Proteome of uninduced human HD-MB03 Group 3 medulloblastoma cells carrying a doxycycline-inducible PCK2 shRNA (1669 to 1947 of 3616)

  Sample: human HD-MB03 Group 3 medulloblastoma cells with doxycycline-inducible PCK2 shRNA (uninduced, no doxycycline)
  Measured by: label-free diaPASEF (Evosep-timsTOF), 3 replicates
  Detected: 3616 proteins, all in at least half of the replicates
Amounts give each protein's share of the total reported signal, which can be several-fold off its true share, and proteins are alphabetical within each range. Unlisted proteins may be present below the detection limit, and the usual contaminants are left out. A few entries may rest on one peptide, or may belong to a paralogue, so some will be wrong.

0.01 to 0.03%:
  ABHD10
  ACADSB
  ACSS2
  ADD3
  AGL
  ANXA7
  AP1B1
  AP2A1
  AP3M1
  ARL8B
  ARPC1B
  ATP6V1A
  ATXN10
  AUP1
  BICD2
  CA2
  CAPZA1
  CARS1
  CDK5
  CENPF
  CETN2
  CFAP298
  CLASP1
  CMBL
  CNOT1
  COPS4
  COPZ1
  COQ8A
  CRKL
  CSK
  CSNK1E
  DARS2
  DCAF7
  DECR1
  DHX57
  DNAJA1
  DPF2
  DPYSL5
  DSTN
  EBP
  EIF2B4
  EIF2D
  EMC2
  ERI3
  FOXK2
  FXR2
  GBF1
  GGA2
  GLOD4
  GLYR1
  GOSR1
  GSK3B
  GTPBP1
  HEBP1
  HEBP2
  HELLS
  HPCAL1
  HSD17B12
  HUWE1
  IKBIP
  ISYNA1
  IWS1
  JMJD6
  KRAS
  KRR1
  LAMTOR1
  LARP4B
  LENG8
  LRBA
  LRRC57
  MAP1S
  MAP3K20
  MCMBP
  MDC1
  MMUT
  MPDZ
  MRPL27
  MT-ATP6
  MTPAP
  MTREX
  MYCBP2
  MYEF2
  MYO1E
  NCLN
  NCOA5
  NDRG1
  NDUFA5
  NIFK
  NOP14
  NUP35
  NUP88
  OGDH
  PAF1
  PAIP1
  PARN
  PATZ1
  PDIA5
  PHF6
  PLIN2
  PLRG1
  POLDIP3
  POLR2A
  POLR3A
  PPIE
  PPIH
  PPP4C
  PRKAA1
  PSMC6
  PTK7
  PUM1
  QNG1
  RAB18
  RABGGTB
  RAE1
  RAP1GDS1
  RAP2C
  RCOR1
  RHOT1
  RMDN3
  RPA2
  RPL36AL
  RRP7A
  SCRIB
  SEC22B
  SERPINH1
  SF3A2
  SF3B6
  SLC27A4
  SNUPN
  SNX3
  SNX5
  SPRYD4
  SRPRA
  SS18
  SYAP1
  TFB1M
  TMOD3
  TRAPPC11
  TSPO
  TTLL12
  TUBGCP2
  UBE2R2
  UBFD1
  UBXN7
  UFC1
  UTP14A
  UTP15
  WARS1
  WDR3
  WDR33
  YTHDF2
  ZNF638

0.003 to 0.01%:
  ACAT2
  ACO1
  ACOT2/ACOT1
  ADI1
  AGK
  AGPS
  AIP
  ALDH1B1
  ANXA11
  ARID1A
  ARPC5L
  ARPP19
  BOLA1
  BRD4
  BYSL
  CAMSAP1
  CBFB
  CDV3
  CHMP4B
  CMTR1
  CNOT3
  CNP
  COLGALT1
  COMMD8
  COPG1
  CPT2
  CSNK2B
  CUTA
  DDX10
  DDX31
  DDX39A
  DRG1
  EEA1
  EMC1
  ERC1
  ERLIN2
  ESCO2
  EXOC3
  EXOSC1
  FADS2
  FAF1
  GNB2
  GTF2B
  GTF3C5
  HCCS
  HSPBP1
  IDH3A
  IMP3
  IQGAP2
  ITGA6
  KIF21A
  KIFC1
  LARS2
  LSS
  LZTR1
  MBD3
  MFN2
  MON2
  MRE11
  MRPL16
  MRPL2
  MRPS15
  MRPS34
  MSRB2
  MTCH1
  NAPG
  NELFE
  NFASC
  NIP7
  NOB1
  NOL9
  NTPCR
  PACSIN2
  PAFAH1B2
  PGP
  PIN4
  PLOD2
  PLOD3
  PLS1
  PMM2
  POLR1D
  POLR2G
  POLR3G
  PPA2
  PPP3CA
  PRKACA
  PRPS2
  PRRC2B
  PTK2
  PXN
  QKI
  QTRT2
  RAB5IF
  RALA
  RANBP3
  RBM12B
  RBM17
  REL
  RHOT2
  RPF2
  RPL26L1
  RPLP1
  RPS19BP1
  RPS4Y1
  RRP9
  RTF1
  SEPTIN2
  SLC4A1AP
  SLX9
  SMARCE1
  SMG6
  SNX2
  SPAG9
  SPIN1
  SSBP3
  STRBP
  SUCLG2
  SYNE2
  SYNGR1
  TIMELESS
  TOMM70
  UHRF1
  UTP20
  WDR26
  WDR48
  ZC3H4
  ZNF260/ZNF573